**Protein abundance in human SUIT-2 pancreatic cancer cells [1-522 of 2089]**

SUIT-2 is a human pancreatic ductal adenocarcinoma cell line originally derived from a metastasis. Cultured cells were lysed in urea, digested with trypsin and analysed by label-free mass spectrometry to estimate the amount of each protein in the whole-cell lysate.

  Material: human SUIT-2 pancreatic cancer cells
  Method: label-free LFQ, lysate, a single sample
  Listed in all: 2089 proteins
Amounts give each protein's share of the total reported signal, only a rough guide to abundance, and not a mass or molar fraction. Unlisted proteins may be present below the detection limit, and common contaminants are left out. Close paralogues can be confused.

gene	description	abundance (%)
ACTG1	Actin, cytoplasmic 2	4.8
VIM/PRPH/DES/…	Vimentin	3.3
KRT8	Keratin, type II cytoskeletal 8	2.8
HSP90AA1/HSP90AA5P/HSP90AA2P/…	Heat shock protein HSP 90-alpha	2.2
GAPDH	Glyceraldehyde-3-phosphate dehydrogenase	1.7
KRT18	Keratin, type I cytoskeletal 18	1.7
ENO1	Alpha-enolase	1.6
H2BC21/H2BC11/H2BC3/…	Histone H2B type 2-E	1.5
EEF1A1/EEF1A1P5	Elongation factor 1-alpha 1	1.4
TUBA1B/TUBA4B	Tubulin alpha-1B chain	1.4
HSPA8	Heat shock cognate 71 kDa protein	1.2
HSPD1	60 kDa heat shock protein, mitochondrial	1.2
TUBB4B	Tubulin beta-4B chain	1.1
PKM/PKLR	Pyruvate kinase PKM	1.1
ANXA2/ANXA2P2	Annexin A2	1.1
LDHA/LDHAL6A	L-lactate dehydrogenase A chain	0.98
FLNB	Filamin-B	0.91
HSP90AB1/HSP90AB3P	Heat shock protein HSP 90-beta	0.85
CFL1	Cofilin-1	0.83
EEF2	Elongation factor 2	0.8
PLEC	Plectin	0.8
PPIA/PPIAL4F/PPIAL4C/…	Peptidyl-prolyl cis-trans isomerase A	0.74
NPM1	Nucleophosmin	0.73
ALDOA	Fructose-bisphosphate aldolase A	0.73
PRDX1	Peroxiredoxin-1	0.7
TPI1	Triosephosphate isomerase	0.67
YWHAZ	14-3-3 protein zeta/delta	0.66
TMSB4X	Thymosin beta-4	0.65
AHNAK/NRIP1	Neuroblast differentiation-associated protein AHNAK	0.65
PFN1	Profilin-1	0.65
NCL	Nucleolin	0.59
HNRNPA2B1	Heterogeneous nuclear ribonucleoproteins A2/B1	0.53
H2AX	Histone H2AX	0.53
CSE1L	Exportin-2	0.53
LMNA/SPATA1	Prelamin-A/C	0.51
ACTN4/ACTN3	Alpha-actinin-4	0.5
MYH9/ACIN1/MYH7/…	Myosin-9	0.49
FLNA	Filamin-A	0.48
HSPA9	Stress-70 protein, mitochondrial	0.48
EZR	Ezrin	0.46
LDHB	L-lactate dehydrogenase B chain	0.44
YWHAE	14-3-3 protein epsilon	0.43
CLTC	Clathrin heavy chain 1	0.42
HNRNPK	Heterogeneous nuclear ribonucleoprotein K	0.4
HSPA5	Endoplasmic reticulum chaperone BiP	0.39
VCL	Vinculin	0.39
HSP90B1	Endoplasmin	0.37
H2AC7	Histone H2A type 1-D	0.33
TKT	Transketolase	0.33
CALM3/CALM2/CALM1/…	Calmodulin-3	0.32
PGK1	Phosphoglycerate kinase 1	0.31
FASN	Fatty acid synthase	0.31
HSPE1	10 kDa heat shock protein, mitochondrial	0.3
HNRNPA1	Heterogeneous nuclear ribonucleoprotein A1	0.3
NME2/NME2P1	Nucleoside diphosphate kinase B	0.3
DPYSL3	Dihydropyrimidinase-related protein 3	0.3
TPM3	Tropomyosin alpha-3 chain	0.28
CCT8	T-complex protein 1 subunit theta	0.28
GSTP1	Glutathione S-transferase P	0.28
TUBB/TUBB8B	Tubulin beta chain	0.28
EEF1G	Elongation factor 1-gamma	0.27
VCP	Transitional endoplasmic reticulum ATPase	0.26
CLIC1	Chloride intracellular channel protein 1	0.26
CCT2	T-complex protein 1 subunit beta	0.25
S100A11	Protein S100-A11	0.24
RACK1	Small ribosomal subunit protein RACK1	0.24
HSPA1A/HSPA1B	Heat shock 70 kDa protein 1A	0.24
MSN	Moesin	0.24
ACTA2/ACTG2	Actin, aortic smooth muscle	0.24
CCT6A	T-complex protein 1 subunit zeta	0.24
VDAC1	Non-selective voltage-gated ion channel VDAC1	0.23
CALR	Calreticulin	0.23
HNRNPM	Heterogeneous nuclear ribonucleoprotein M	0.23
ATP5F1A	ATP synthase F(1) complex subunit alpha, mitochondrial	0.22
H2BC4/H2BC12/H2BC14/…	Histone H2B type 1-C/E/F/G/I	0.22
PTMA	Prothymosin alpha	0.22
EIF4A1	Eukaryotic initiation factor 4A-I	0.22
MDH2	Malate dehydrogenase, mitochondrial	0.22
EIF5A/EIF5AL1/EIF5A2	Eukaryotic translation initiation factor 5A-1	0.22
CCT7	T-complex protein 1 subunit eta	0.21
LRPPRC	Leucine-rich PPR motif-containing protein, mitochondrial	0.21
ATP5F1B	ATP synthase F(1) complex subunit beta, mitochondrial	0.21
PA2G4	Proliferation-associated protein 2G4	0.21
DYNC1H1	Cytoplasmic dynein 1 heavy chain 1	0.21
SLC25A6	ADP/ATP translocase 3	0.2
RPS3	Small ribosomal subunit protein uS3	0.2
HNRNPC	Heterogeneous nuclear ribonucleoproteins C1/C2	0.2
UBA1	Ubiquitin-like modifier-activating enzyme 1	0.2
RPL4	Large ribosomal subunit protein uL4	0.2
TCP1	T-complex protein 1 subunit alpha	0.2
HSPA4	Heat shock 70 kDa protein 4	0.19
CCT5	T-complex protein 1 subunit epsilon	0.19
STIP1	Stress-induced-phosphoprotein 1	0.19
PGAM1/PGAM2/PGAM4	Phosphoglycerate mutase 1	0.19
ANXA4	Annexin A4	0.19
ANXA1	Annexin A1	0.18
RAN	GTP-binding nuclear protein Ran	0.18
CCT4	T-complex protein 1 subunit delta	0.18
MT2A/MT1G/MT1H/…	Metallothionein-2	0.18
CCT3	T-complex protein 1 subunit gamma	0.18
PABPC1/PABPC3/PABPC1L/…	Polyadenylate-binding protein 1	0.17
S100A6	Protein S100-A6	0.17
HNRNPU	Heterogeneous nuclear ribonucleoprotein U	0.17
PRKDC	DNA-dependent protein kinase catalytic subunit	0.17
PARK7	Parkinson disease protein 7	0.17
LGALS1	Galectin-1	0.17
HNRNPH1	Heterogeneous nuclear ribonucleoprotein H	0.16
MYOF	Myoferlin	0.16
RPS3A	Small ribosomal subunit protein eS1	0.16
RPS8	Small ribosomal subunit protein eS8	0.16
RPL3/RPL3L	Large ribosomal subunit protein uL3	0.16
P4HB	Protein disulfide-isomerase	0.16
COTL1	Coactosin-like protein	0.16
EEF1D	Elongation factor 1-delta	0.16
MTHFD1	C-1-tetrahydrofolate synthase, cytoplasmic	0.16
SPTAN1	Spectrin alpha chain, non-erythrocytic 1	0.16
PTBP1	Polypyrimidine tract-binding protein 1	0.16
KPNB1	Importin subunit beta-1	0.15
CAP1	Adenylyl cyclase-associated protein 1	0.15
RPLP2/RPLP1	Large ribosomal subunit protein P2	0.15
RPL6	Large ribosomal subunit protein eL6	0.15
RPSA	Small ribosomal subunit protein uS2	0.15
SFPQ	Splicing factor, proline- and glutamine-rich	0.15
H4C1	Histone H4	0.15
AHCY	Adenosylhomocysteinase	0.15
PREP	Prolyl endopeptidase	0.15
GDI2	Rab GDP dissociation inhibitor beta	0.14
PDIA4	Protein disulfide-isomerase A4	0.14
PYGB	Glycogen phosphorylase, brain form	0.14
RPS2	Small ribosomal subunit protein uS5	0.14
SPTBN1	Spectrin beta chain, non-erythrocytic 1	0.14
RPL12	Large ribosomal subunit protein uL11	0.14
RPS4X	Small ribosomal subunit protein eS4, X isoform	0.13
TMSB10/TMSB4Y	Thymosin beta-10	0.13
SYNCRIP	Heterogeneous nuclear ribonucleoprotein Q	0.13
RPS12	Small ribosomal subunit protein eS12	0.13
PAICS	Bifunctional phosphoribosylaminoimidazole carboxylase/phosphoribosylaminoimidazole succinocarboxamide synthetase	0.13
PDIA3	Protein disulfide-isomerase A3	0.13
ACTB/ACTBL2/POTEKP	Actin, cytoplasmic 1	0.13
XRCC5	X-ray repair cross-complementing protein 5	0.13
RPS9	Small ribosomal subunit protein uS4	0.13
PHB1	Prohibitin 1	0.13
DDX5	Probable ATP-dependent RNA helicase DDX5	0.13
RPL7	Large ribosomal subunit protein uL30	0.13
HSPH1	Heat shock protein 105 kDa	0.13
PCBP2	Poly(rC)-binding protein 2	0.12
HNRNPD	Heterogeneous nuclear ribonucleoprotein D0	0.12
RPL7A	Large ribosomal subunit protein eL8	0.12
MYL6	Myosin light polypeptide 6	0.12
RPLP0/RPLP0P6	Large ribosomal subunit protein uL10	0.12
TLN1	Talin-1	0.12
RPS7	Small ribosomal subunit protein eS7	0.12
AARS1	Alanine--tRNA ligase, cytoplasmic	0.12
LMNB1	Lamin-B1	0.12
TXN	Thioredoxin	0.12
ANXA5	Annexin A5	0.11
YWHAB	14-3-3 protein beta/alpha	0.11
RPL5	Large ribosomal subunit protein uL18	0.11
CD44	CD44 antigen	0.11
MATR3	Matrin-3	0.11
ACLY	ATP-citrate synthase	0.11
SND1	Staphylococcal nuclease domain-containing protein 1	0.11
HNRNPL	Heterogeneous nuclear ribonucleoprotein L	0.11
DHX9	ATP-dependent RNA helicase A	0.11
YWHAQ	14-3-3 protein theta	0.11
PDIA6	Protein disulfide-isomerase A6	0.11
RPS18	Small ribosomal subunit protein uS13	0.11
PRDX6	Peroxiredoxin-6	0.11
FKBP4	Peptidyl-prolyl cis-trans isomerase FKBP4	0.11
XRCC6	X-ray repair cross-complementing protein 6	0.1
SLC3A2	Amino acid transporter heavy chain SLC3A2	0.1
PSAT1	Phosphoserine aminotransferase	0.1
EFTUD2	116 kDa U5 small nuclear ribonucleoprotein component	0.1
TUFM	Elongation factor Tu, mitochondrial	0.1
RPLP1	Large ribosomal subunit protein P1	0.1
RPS5	Small ribosomal subunit protein uS7	0.1
YWHAG	14-3-3 protein gamma	0.099
PSMD2	26S proteasome non-ATPase regulatory subunit 2	0.098
WDR1	WD repeat-containing protein 1	0.098
PHGDH	D-3-phosphoglycerate dehydrogenase	0.098
S100A4	Protein S100-A4	0.097
CTTN	Src substrate cortactin	0.097
SDHA	Succinate dehydrogenase [ubiquinone] flavoprotein subunit, mitochondrial	0.096
DDX39B	Spliceosome RNA helicase DDX39B	0.095
TARS1/TARS3	Threonine--tRNA ligase 1, cytoplasmic	0.094
PLIN3	Perilipin-3	0.093
HMGB1/HMGB1P1	High mobility group protein B1	0.093
TRMT112	Multifunctional methyltransferase subunit TRM112-like protein	0.092
TAGLN2	Transgelin-2	0.091
MTAP	S-methyl-5'-thioadenosine phosphorylase	0.091
H3-3A	Histone H3.3	0.091
RPS6	Small ribosomal subunit protein eS6	0.09
RPL8	Large ribosomal subunit protein uL2	0.09
PSMA1	Proteasome subunit alpha type-1	0.09
GPI/SIX5	Glucose-6-phosphate isomerase	0.089
IPO5/RANBP6	Importin-5	0.087
YBX1	Y-box-binding protein 1	0.086
HNRNPA3	Heterogeneous nuclear ribonucleoprotein A3	0.086
HSPB1	Heat shock protein beta-1	0.086
RPS19	Small ribosomal subunit protein eS19	0.085
AHSA1	Activator of 90 kDa heat shock protein ATPase homolog 1	0.085
RNH1	Ribonuclease inhibitor	0.085
ATP1A1/ATP1A3/ATP1A4/…	Sodium/potassium-transporting ATPase subunit alpha-1	0.085
PTGES3	Prostaglandin E synthase 3	0.085
PRDX3	Thioredoxin-dependent peroxide reductase, mitochondrial	0.084
RPL13	Large ribosomal subunit protein eL13	0.084
GOT2	Aspartate aminotransferase, mitochondrial	0.083
TALDO1	Transaldolase	0.083
PFKP	ATP-dependent 6-phosphofructokinase, platelet type	0.082
PSME2	Proteasome activator complex subunit 2	0.081
SRSF1	Serine/arginine-rich splicing factor 1	0.081
RPS13	Small ribosomal subunit protein uS15	0.079
PPP2R1A	Serine/threonine-protein phosphatase 2A 65 kDa regulatory subunit A alpha isoform	0.079
GART	Trifunctional purine biosynthetic protein adenosine-3	0.078
VDAC2	Non-selective voltage-gated ion channel VDAC2	0.078
RPS11	Small ribosomal subunit protein uS17	0.078
SET	Protein SET	0.078
ATIC	Bifunctional purine biosynthesis protein ATIC	0.078
RPS25	Small ribosomal subunit protein eS25	0.077
KHSRP	Far upstream element-binding protein 2	0.077
MIF	Macrophage migration inhibitory factor	0.077
RANBP1/PKIB	Ran-specific GTPase-activating protein	0.077
CACYBP	Calcyclin-binding protein	0.077
PHB2	Prohibitin-2	0.076
PEBP1	Phosphatidylethanolamine-binding protein 1	0.076
RPL22	Large ribosomal subunit protein eL22	0.075
RPS27A/UBA52/UBB/…	Ubiquitin-ribosomal protein eS31 fusion protein	0.075
RPL11	Large ribosomal subunit protein uL5	0.075
RPL15	Large ribosomal subunit protein eL15	0.075
EEF1B2	Elongation factor 1-beta	0.074
ACTN1/ACTN2	Alpha-actinin-1	0.074
PSMA6	Proteasome subunit alpha type-6	0.074
RPL18A	Large ribosomal subunit protein eL20	0.073
HNRNPF	Heterogeneous nuclear ribonucleoprotein F	0.073
RPL28	Large ribosomal subunit protein eL28	0.073
PSAP	Prosaposin	0.073
MYL12A/MYL12B	Myosin regulatory light chain 12A	0.073
H1-4	Histone H1.4	0.073
MDH1	Malate dehydrogenase, cytoplasmic	0.072
BZW1	eIF5-mimic protein 2	0.072
PPIB	Peptidyl-prolyl cis-trans isomerase B	0.072
ILF3	Interleukin enhancer-binding factor 3	0.072
GANAB	Neutral alpha-glucosidase AB	0.072
PPA1	Inorganic pyrophosphatase	0.071
PCNA	Proliferating cell nuclear antigen	0.071
DDX3X/DDX3Y/DDX4	ATP-dependent RNA helicase DDX3X	0.071
RBMX/RBMXL2/RCOR2/…	RNA-binding motif protein, X chromosome	0.071
RPL10/RPL10L	Large ribosomal subunit protein uL16	0.07
ACAT1	Acetyl-CoA acetyltransferase, mitochondrial	0.07
ARHGDIA	Rho GDP-dissociation inhibitor 1	0.07
EIF4H	Eukaryotic translation initiation factor 4H	0.07
SOD1	Superoxide dismutase [Cu-Zn]	0.07
RPL13A/RPL13AP3	Large ribosomal subunit protein uL13	0.07
SLC25A5	ADP/ATP translocase 2	0.069
NPEPPS/NPEPPSL1	Puromycin-sensitive aminopeptidase	0.069
LASP1	LIM and SH3 domain protein 1	0.068
NAP1L1	Nucleosome assembly protein 1-like 1	0.068
OAT	Ornithine aminotransferase, mitochondrial	0.067
RPL18	Large ribosomal subunit protein eL18	0.067
CS	Citrate synthase, mitochondrial	0.067
GARS1	Glycine--tRNA ligase	0.067
DPYSL2	Dihydropyrimidinase-related protein 2	0.066
CLTA	Clathrin light chain A	0.066
LMNB2	Lamin-B2	0.066
SNRPD2	Small nuclear ribonucleoprotein Sm D2	0.066
EIF3A	Eukaryotic translation initiation factor 3 subunit A	0.065
OLA1	Obg-like ATPase 1	0.065
PGD	6-phosphogluconate dehydrogenase, decarboxylating	0.064
HYOU1/TEX15	Hypoxia up-regulated protein 1	0.064
RPL23A/ZNF622	Large ribosomal subunit protein uL23	0.064
GSTO1	Glutathione S-transferase omega-1	0.064
TUBB2B	Tubulin beta-2B chain	0.064
HNRNPAB	Heterogeneous nuclear ribonucleoprotein A/B	0.064
PSMA4	Proteasome subunit alpha type-4	0.063
ARF4	ADP-ribosylation factor 4	0.063
NONO	Non-POU domain-containing octamer-binding protein	0.063
RUVBL2	RuvB-like 2	0.063
IQGAP1	Ras GTPase-activating-like protein IQGAP1	0.062
ITGB1	Integrin beta-1	0.062
CORO1C	Coronin-1C	0.061
ITGB4	Integrin beta-4	0.061
PSMA5	Proteasome subunit alpha type-5	0.061
EIF6	Eukaryotic translation initiation factor 6	0.061
RPL10A	Large ribosomal subunit protein uL1	0.06
UGDH	UDP-glucose 6-dehydrogenase	0.06
RPS16	Small ribosomal subunit protein uS9	0.06
RPL27	Large ribosomal subunit protein eL27	0.06
NACA/NACA4P	Nascent polypeptide-associated complex subunit alpha	0.06
GLUD1/GLUD2	Glutamate dehydrogenase 1, mitochondrial	0.06
SHMT2	Serine hydroxymethyltransferase, mitochondrial	0.06
CANX	Calnexin	0.059
STMN1/STMN4/SREBF1	Stathmin	0.059
YARS1	Tyrosine--tRNA ligase, cytoplasmic	0.059
FSCN1	Fascin	0.058
PSMC2	26S proteasome regulatory subunit 7	0.058
PRDX2	Peroxiredoxin-2	0.058
EIF3B	Eukaryotic translation initiation factor 3 subunit B	0.058
PPP1CA	Serine/threonine-protein phosphatase PP1-alpha catalytic subunit	0.058
GLO1	Lactoylglutathione lyase	0.058
EIF4G1	Eukaryotic translation initiation factor 4 gamma 1	0.057
IMPDH2	Inosine-5'-monophosphate dehydrogenase 2	0.057
HINT1	Adenosine 5'-monophosphoramidase HINT1	0.057
C1QBP	Complement component 1 Q subcomponent-binding protein, mitochondrial	0.057
ASNS	Asparagine synthetase [glutamine-hydrolyzing]	0.056
SUPT16H	FACT complex subunit SPT16	0.056
RPL9	Large ribosomal subunit protein uL6	0.055
WARS1	Tryptophan--tRNA ligase, cytoplasmic	0.055
RUVBL1	RuvB-like 1	0.054
PSMA7/PSMA8	Proteasome subunit alpha type-7	0.054
SRSF3	Serine/arginine-rich splicing factor 3	0.054
RPL34	Large ribosomal subunit protein eL34	0.054
RPS14	Small ribosomal subunit protein uS11	0.053
RPL19	Large ribosomal subunit protein eL19	0.053
SLC25A3	Solute carrier family 25 member 3	0.053
CBX3	Chromobox protein homolog 3	0.053
HNRNPA0	Heterogeneous nuclear ribonucleoprotein A0	0.053
NUMA1	Nuclear mitotic apparatus protein 1	0.052
PLS3	Plastin-3	0.052
RHOA	Transforming protein RhoA	0.052
ILF2	Interleukin enhancer-binding factor 2	0.052
EIF2S1	Eukaryotic translation initiation factor 2 subunit 1	0.052
KARS1	Lysine--tRNA ligase	0.052
PRPF8	Pre-mRNA-processing-splicing factor 8	0.052
GNB2/LZTS2	Guanine nucleotide-binding protein G(I)/G(S)/G(T) subunit beta-2	0.052
RPL31	Large ribosomal subunit protein eL31	0.051
FABP5/FABP5P3	Fatty acid-binding protein 5	0.051
SEPTIN9	Septin-9	0.051
XPO1	Exportin-1	0.051
PCBP1	Poly(rC)-binding protein 1	0.051
HNRNPH3	Heterogeneous nuclear ribonucleoprotein H3	0.05
RPS26/RPS26P11	Small ribosomal subunit protein eS26	0.05
ANP32A/ANP32D/ANP32CP	Acidic leucine-rich nuclear phosphoprotein 32 family member A	0.05
ANXA6	Annexin A6	0.05
IPO7	Importin-7	0.05
USP14	Ubiquitin carboxyl-terminal hydrolase 14	0.05
RPL17	Large ribosomal subunit protein uL22	0.05
CD59	CD59 glycoprotein	0.05
RPL27A	Large ribosomal subunit protein uL15	0.05
RPL32	Large ribosomal subunit protein eL32	0.049
HNRNPR	Heterogeneous nuclear ribonucleoprotein R	0.049
NASP	Nuclear autoantigenic sperm protein	0.049
EIF3C/EIF3CL	Eukaryotic translation initiation factor 3 subunit C	0.049
PRKCSH	Glucosidase 2 subunit beta	0.049
RPS21	Small ribosomal subunit protein eS21	0.049
TBCA	Tubulin-specific chaperone A	0.049
SF3B3	Splicing factor 3B subunit 3	0.049
RARS1	Arginine--tRNA ligase, cytoplasmic	0.048
RPL35A	Large ribosomal subunit protein eL33	0.048
RPL26	Large ribosomal subunit protein uL24	0.048
CAPZB	F-actin-capping protein subunit beta	0.048
PDXK	Pyridoxal kinase	0.047
STRAP	Serine-threonine kinase receptor-associated protein	0.047
EIF2S3/EIF2S3B	Eukaryotic translation initiation factor 2 subunit 3	0.047
BANF1	Barrier-to-autointegration factor	0.047
TRIM28	Transcription intermediary factor 1-beta	0.047
RPL30	Large ribosomal subunit protein eL30	0.046
RPS23	Small ribosomal subunit protein uS12	0.046
PSMA3	Proteasome subunit alpha type-3	0.046
AK2	Adenylate kinase 2, mitochondrial	0.046
PDCD6IP	Programmed cell death 6-interacting protein	0.046
PSME1	Proteasome activator complex subunit 1	0.045
DLD	Dihydrolipoyl dehydrogenase, mitochondrial	0.045
RPL23	Large ribosomal subunit protein uL14	0.045
EIF3E	Eukaryotic translation initiation factor 3 subunit E	0.045
RAB1A/RAB15	Ras-related protein Rab-1A	0.045
CBR1	Carbonyl reductase [NADPH] 1	0.045
RBBP4	Histone-binding protein RBBP4	0.044
SSB	Lupus La protein	0.044
COPB2	Coatomer subunit beta'	0.044
PSMC3	26S proteasome regulatory subunit 6A	0.044
UBE2V1	Ubiquitin-conjugating enzyme E2 variant 1	0.044
HDLBP	Vigilin	0.044
SSBP1	Single-stranded DNA-binding protein, mitochondrial	0.044
HADHA	Trifunctional enzyme subunit alpha, mitochondrial	0.044
ACTR3/ACTR3B/ACTR3C	Actin-related protein 3	0.044
SEPTIN7	Septin-7	0.043
HSD17B10	3-hydroxyacyl-CoA dehydrogenase type-2	0.043
SEPTIN2	Septin-2	0.043
GMPS	GMP synthase [glutamine-hydrolyzing]	0.043
TPT1/TPT1P8	Translationally-controlled tumor protein	0.043
TCEA1/TCEA2	Transcription elongation factor A protein 1	0.042
RPS20	Small ribosomal subunit protein uS10	0.042
PSMD1	26S proteasome non-ATPase regulatory subunit 1	0.042
RPL21	Large ribosomal subunit protein eL21	0.042
ARF1/ARF3	ADP-ribosylation factor 1	0.042
RPS17	Small ribosomal subunit protein eS17	0.042
EIF2S2	Eukaryotic translation initiation factor 2 subunit 2	0.042
TRAP1	Heat shock protein 75 kDa, mitochondrial	0.041
SRSF2	Serine/arginine-rich splicing factor 2	0.041
CAPZA1	F-actin-capping protein subunit alpha-1	0.041
SNRNP70	U1 small nuclear ribonucleoprotein 70 kDa	0.041
RPS28	Small ribosomal subunit protein eS28	0.04
COPA	Coatomer subunit alpha	0.04
FUBP1	Far upstream element-binding protein 1	0.04
EHD1	EH domain-containing protein 1	0.04
PSMC4	26S proteasome regulatory subunit 6B	0.04
COPG1	Coatomer subunit gamma-1	0.04
SFN	14-3-3 protein sigma	0.04
KIF5B/KIF5C	Kinesin-1 heavy chain	0.04
TFRC/TFR2	Transferrin receptor protein 1	0.039
IMMT	MICOS complex subunit MIC60	0.039
VARS1	Valine--tRNA ligase	0.039
RALY	RNA-binding protein Raly	0.039
CAV1/CAV3	Caveolin-1	0.039
RPL24	Large ribosomal subunit protein eL24	0.039
EPRS1	Bifunctional glutamate/proline--tRNA ligase	0.039
MAT2A/MAT1A	S-adenosylmethionine synthase isoform type-2	0.039
TXNRD1	Thioredoxin reductase 1, cytoplasmic	0.038
PSMC1	26S proteasome regulatory subunit 4	0.038
CDC37	Hsp90 co-chaperone Cdc37	0.038
UBE2L3/UBE2L5	Ubiquitin-conjugating enzyme E2 L3	0.038
SUB1	Activated RNA polymerase II transcriptional coactivator p15	0.038
RPS15A	Small ribosomal subunit protein uS8	0.038
CAD/CPS1	Multifunctional protein CAD	0.038
MAPRE1	Microtubule-associated protein RP/EB family member 1	0.038
S100A10	Protein S100-A10	0.038
UBE2N/UBE2NL	Ubiquitin-conjugating enzyme E2 N	0.038
SERBP1	SERPINE1 mRNA-binding protein 1	0.038
ERH	Enhancer of rudimentary homolog	0.038
PSMB2	Proteasome subunit beta type-2	0.038
NAMPT	Nicotinamide phosphoribosyltransferase	0.038
GLRX3	Glutaredoxin-3	0.037
PRMT1/PRMT8	Protein arginine N-methyltransferase 1	0.037
ST13/ST13P5/ST13P4	Hsc70-interacting protein	0.037
DARS1	Aspartate--tRNA ligase, cytoplasmic	0.037
SRSF6	Serine/arginine-rich splicing factor 6	0.037
USP5	Ubiquitin carboxyl-terminal hydrolase 5	0.037
G3BP1	Ras GTPase-activating protein-binding protein 1	0.037
SNRPD1	Small nuclear ribonucleoprotein Sm D1	0.037
FUS	RNA-binding protein FUS	0.036
PSMA2	Proteasome subunit alpha type-2	0.036
GSPT1/GSPT2	Eukaryotic peptide chain release factor GTP-binding subunit ERF3A	0.036
CDK1/CDK13/CDK12/…	Cyclin-dependent kinase 1	0.036
TUBB8	Tubulin beta-8 chain	0.036
COPB1	Coatomer subunit beta	0.036
TNPO1	Transportin-1	0.036
PFAS	Phosphoribosylformylglycinamidine synthase	0.036
RPS10/RPS10P5	Small ribosomal subunit protein eS10	0.036
SSRP1	FACT complex subunit SSRP1	0.036
LARS1	Leucine--tRNA ligase, cytoplasmic	0.036
HDGF	Hepatoma-derived growth factor	0.036
EPB41L2	Band 4.1-like protein 2	0.036
SNRNP200	U5 small nuclear ribonucleoprotein 200 kDa helicase	0.036
PSMB1	Proteasome subunit beta type-1	0.036
PSMD13	26S proteasome non-ATPase regulatory subunit 13	0.036
CAND1/CAND2	Cullin-associated NEDD8-dissociated protein 1	0.036
PSMC5	26S proteasome regulatory subunit 8	0.035
CTPS1	CTP synthase 1	0.035
TTLL12	Tubulin--tyrosine ligase-like protein 12	0.035
GDA	Guanine deaminase	0.035
BTF3	Transcription factor BTF3	0.035
SF3B2	Splicing factor 3B subunit 2	0.035
SF3B1	Splicing factor 3B subunit 1	0.035
TPM4	Tropomyosin alpha-4 chain	0.035
EIF4B	Eukaryotic translation initiation factor 4B	0.035
PSMD11	26S proteasome non-ATPase regulatory subunit 11	0.035
VPS35	Vacuolar protein sorting-associated protein 35	0.035
PSMC6	26S proteasome regulatory subunit 10B	0.035
ARCN1	Coatomer subunit delta	0.035
RAC1/RAC3	Ras-related C3 botulinum toxin substrate 1	0.035
RPL36A	Large ribosomal subunit protein eL42	0.034
EIF3L	Eukaryotic translation initiation factor 3 subunit L	0.034
MAP4	Microtubule-associated protein 4	0.034
EIF3I	Eukaryotic translation initiation factor 3 subunit I	0.034
TRA2B	Transformer-2 protein homolog beta	0.034
GCN1	Stalled ribosome sensor GCN1	0.034
HPRT1	Hypoxanthine-guanine phosphoribosyltransferase	0.034
HUWE1	E3 ubiquitin-protein ligase HUWE1	0.034
PRDX5	Peroxiredoxin-5, mitochondrial	0.034
KPNA2	Importin subunit alpha-1	0.034
UQCRC1	Cytochrome b-c1 complex subunit 1, mitochondrial	0.034
ELAVL1/ELAVL2	ELAV-like protein 1	0.033
SEPTIN11/SEPTIN6	Septin-11	0.033
DDX21	Nucleolar RNA helicase 2	0.033
ETFA	Electron transfer flavoprotein subunit alpha, mitochondrial	0.033
LAP3	Cytosol aminopeptidase	0.033
MCM6	DNA replication licensing factor MCM6	0.033
DDB1	DNA damage-binding protein 1	0.032
RPL36	Large ribosomal subunit protein eL36	0.032
MCM3	DNA replication licensing factor MCM3	0.032
AP2B1	AP-2 complex subunit beta	0.032
PRPF19	Pre-mRNA-processing factor 19	0.032
NSUN2	RNA cytosine C(5)-methyltransferase NSUN2	0.032
PPP2CA	Serine/threonine-protein phosphatase 2A catalytic subunit alpha isoform	0.032
HLA-A/HLA-F	HLA class I histocompatibility antigen, A alpha chain	0.032
RPN1	Dolichyl-diphosphooligosaccharide--protein glycosyltransferase subunit 1	0.032
RPL29	Large ribosomal subunit protein eL29	0.032
PUF60	Poly(U)-binding-splicing factor PUF60	0.032
CAPRIN1	Caprin-1	0.032
ECHS1	Enoyl-CoA hydratase, mitochondrial	0.032
APRT	Adenine phosphoribosyltransferase	0.032
PRPS1	Ribose-phosphate pyrophosphokinase 1	0.031
NUTF2	Nuclear transport factor 2	0.031
ANXA7	Annexin A7	0.031
ANP32B	Acidic leucine-rich nuclear phosphoprotein 32 family member B	0.031
CPNE3/CPNE8/CPNE5/…	Copine-3	0.031
PNP	Purine nucleoside phosphorylase	0.031
CNN2	Calponin-2	0.031
CAPG	Macrophage-capping protein	0.031
MACF1	Microtubule-actin cross-linking factor 1, isoforms 1/2/3/4/5	0.031
FARSB	Phenylalanine--tRNA ligase beta subunit	0.031
ANXA11/ANXA13	Annexin A11	0.031
SRI	Sorcin	0.031
CALU	Calumenin	0.03
PSMB4	Proteasome subunit beta type-4	0.03
TMPO	Lamina-associated polypeptide 2, isoform alpha	0.03
PSMB5	Proteasome subunit beta type-5	0.03
CAPN2/CAPN9	Calpain-2 catalytic subunit	0.03
PSMB6	Proteasome subunit beta type-6	0.03
CAPNS1/CAPNS2	Calpain small subunit 1	0.029
PAK2	Serine/threonine-protein kinase PAK 2	0.029
NUDC	Nuclear migration protein nudC	0.029
EIF4A3	Eukaryotic initiation factor 4A-III	0.029
HARS1	Histidine--tRNA ligase, cytoplasmic	0.029
DDX17	Probable ATP-dependent RNA helicase DDX17	0.029
FHL2	Four and a half LIM domains protein 2	0.029
NNMT	Nicotinamide N-methyltransferase	0.029
RPS27	Small ribosomal subunit protein eS27	0.029
SUMO2/SUMO4	Small ubiquitin-related modifier 2	0.029
GOT1	Aspartate aminotransferase, cytoplasmic	0.029
HADHB	Trifunctional enzyme subunit beta, mitochondrial	0.028
IARS1	Isoleucine--tRNA ligase, cytoplasmic	0.028

The most abundant proteins are the usual core of cultured cells: actin, tubulins, glycolytic enzymes, HSP90 and HSP70 chaperones and histones. Both vimentin and the epithelial keratins 8 and 18 rank near the top.